Fam13b Protein FAM13B, Mus musculus

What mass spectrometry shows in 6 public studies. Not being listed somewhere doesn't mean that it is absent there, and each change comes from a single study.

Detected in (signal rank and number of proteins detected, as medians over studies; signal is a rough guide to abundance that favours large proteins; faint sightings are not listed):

spermatocytes [#4000 of 7000 (1 study)]
round spermatids [#4000 of 7000 (1 study)]
MIN6 cells [#5000 of 8300 (1 study)]
testis [#5200 of 8400 (1 study)]

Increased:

Myc knockout vs control [splenic follicular B cells from mice, sorted and activated in culture with anti-IgM and IL-4 for 24 h]: 4.1x (n=3)

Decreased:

CD3/CD28 stimulation for 48 h vs not stimulated, Foxk1 knockout [CD8+ T cells from wild-type mice]: 2x (n=4)
zygotene vs leptotene spermatocytes [sorted male germ cells from mouse testis]: 2.8x (n=3)

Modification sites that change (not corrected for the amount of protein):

S696 phosphorylation (Q8K2H3): pilocarpine-induced status epilepticus vs mock treatment, both 4 h after, diazepam given to both [hippocampus of adult male C57BL/6N mice]: 1.5x lower (n=4)